**Drosophila melanogaster CSN7, COP9 signalosome complex subunit 7**

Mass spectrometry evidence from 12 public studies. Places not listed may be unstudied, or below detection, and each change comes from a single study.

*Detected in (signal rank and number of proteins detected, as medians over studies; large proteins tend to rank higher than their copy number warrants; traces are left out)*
preblastoderm embryo extract [#560 of 2500 (1 study)]
prepupa [#1100 of 6900 (1 study)]
testis [#1300 of 5700 (1 study)]
larva [#1300 of 5100 (2 studies, 830 to 1800)]
S2R+ cells [#1800 of 4200 (1 study)]
head [#2000 of 5300 (3 studies, 1800 to 2300)]
whole body [#2000 of 4900 (2 studies, 1100 to 2900)]

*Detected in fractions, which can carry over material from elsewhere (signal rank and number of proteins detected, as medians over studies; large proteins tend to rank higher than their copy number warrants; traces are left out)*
L2-4 cells, soluble nuclear extract [#1100 of 3800 (1 study)]

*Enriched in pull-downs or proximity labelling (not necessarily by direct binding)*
Golgi Mgat2-TurboID vs cytosolic V5-TurboID labeling — NeutrAvidin pull-downs of biotinylated proteins from fat body of Drosophila melanogaster larvae 6 h after wing imaginal disc ablation — 2.8× (n=3)
ER BirA*G3-ER vs cytosolic V5-TurboID labeling — NeutrAvidin pull-downs of biotinylated proteins from fat body of Drosophila melanogaster larvae 6 h after wing imaginal disc ablation — 3× (n=3)
Golgi Mgat2-TurboID vs cytosolic V5-TurboID labeling — NeutrAvidin pull-downs of biotinylated proteins from fat body of Drosophila melanogaster larvae 0 h after wing imaginal disc ablation — 3.6× (n=3)
ER BirA*G3-ER vs cytosolic V5-TurboID labeling — NeutrAvidin pull-downs of biotinylated proteins from fat body of Drosophila melanogaster larvae 0 h after wing imaginal disc ablation — 4× (n=3)
cytosolic V5-TurboID vs lacZ without TurboID — NeutrAvidin pull-downs of biotinylated proteins from fat body of non-ablated Drosophila melanogaster larvae, sampled at the 0 h time point — 7.1× (n=3)
GFP-Fbxo42 pull-down vs GFP alone — anti-GFP pull-downs from ovaries of Drosophila melanogaster expressing GFP-tagged proteins — quantified only in GFP-Fbxo42 (n=2)